# ATP-dependent 6-phosphofructokinase 5, chloroplastic (PFK5) in Arabidopsis thaliana [Q8VYN6]

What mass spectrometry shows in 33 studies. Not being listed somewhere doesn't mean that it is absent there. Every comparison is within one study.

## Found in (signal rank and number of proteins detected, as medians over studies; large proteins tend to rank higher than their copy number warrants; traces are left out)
• cell suspension culture — no. 630 of 4800 (1 study)
• leaf epidermis — no. 1200 of 3700 (1 study)
• leaf epidermis (Arabidopsis thaliana with Fusarium graminearum) — no. 1200 of 3600 (1 study)
• root — no. 1600 of 5700 (6 studies, 400 to 3400)
• rosette — no. 1300 of 4000 (2 studies, 950 to 1700)
• cultured cells — no. 1500 of 3500 (3 studies, 380 to 1600)
• seedling — no. 1900 of 5000 (9 studies, middle half 1600 to 2200)
• leaf — no. 1500 of 3200 (4 studies, 1200 to 1800)
• whole plant — no. 1800 of 4800 (4 studies, 850 to 6700)
• seed — no. 3400 of 7800 (1 study)
• shoot — no. 3200 of 6000 (3 studies, 1700 to 3400)

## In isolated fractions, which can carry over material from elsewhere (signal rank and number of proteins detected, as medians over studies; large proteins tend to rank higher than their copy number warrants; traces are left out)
• cell suspension culture, soluble fraction — no. 520 of 6000 (1 study)
• hypocotyl, cytosol — no. 710 of 2900 (1 study)

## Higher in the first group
• leaves of 28-day-old Arabidopsis thaliana plants; pNHP1 line vs wild type: 1.5-fold (n=3)
• leaves of 28-day-old Arabidopsis thaliana plants; pNHP2 line vs wild type: 1.7-fold (n=3)
• 6-day-old Arabidopsis thaliana Col-0 seedlings; lincomycin vs untreated, in Col-0: 1.8-fold (n=3)
• whole Arabidopsis thaliana plants; var1-1 mutant vs wild type, under cold stress at 12 °C: 2.9-fold (n=3)
• Arabidopsis thaliana Col-0 plants; carbon starvation vs control with carbon: 1.6-fold (n=4)
• Arabidopsis thaliana Col-0 plants; nitrogen starvation vs control with nitrogen: 1.7-fold (n=4)
• Arabidopsis thaliana plants; nitrogen starvation vs control with nitrogen, in atg5 knockout: 1.6-fold (n=4)
• Arabidopsis thaliana plants; nitrogen starvation vs control with nitrogen, in atg7 knockout: 1.8-fold (n=4)
• Arabidopsis thaliana plants; nitrogen starvation vs control with nitrogen, in atg8 nine-gene mutant: 1.8-fold (n=4)

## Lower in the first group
• roots of 11-day-old Arabidopsis thaliana seedlings; 10 mM KNO3 vs 1 mM KNO3, in anac mutant: 1.5-fold (n=3)